Equus caballus LOC100061454 (Isoform of A0A3Q2GWW8, Carbonyl reductase (NADPH))

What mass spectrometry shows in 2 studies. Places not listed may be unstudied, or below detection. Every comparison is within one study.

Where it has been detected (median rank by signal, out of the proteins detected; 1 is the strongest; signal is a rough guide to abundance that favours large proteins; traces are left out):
• left atrium [rank 1400 of 3100 (1 study)]
• right atrium [rank 1400 of 3000 (1 study)]
• left ventricle [rank 1600 of 2700 (1 study)]
• superficial digital flexor tendon [rank 2300 of 4600 (1 study)]
• common digital extensor tendon [rank 2500 of 3800 (1 study)]

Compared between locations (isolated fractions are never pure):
• deep digital flexor tendon vs common digital extensor tendon [Equus caballus]: 1.6× lower (n=19)